Os02g0810400 (non-specific serine/threonine protein kinase) in Oryza sativa [B9F459]

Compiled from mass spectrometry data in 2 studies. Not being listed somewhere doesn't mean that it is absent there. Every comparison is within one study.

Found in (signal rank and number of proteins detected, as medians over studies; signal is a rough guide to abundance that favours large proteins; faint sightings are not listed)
seed	rank 2400 of 6000 (1 study)
leaf	rank 5100 of 7500 (1 study)

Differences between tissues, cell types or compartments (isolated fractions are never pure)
seed vs leaf — Oryza sativa — 3.6x higher (n=3)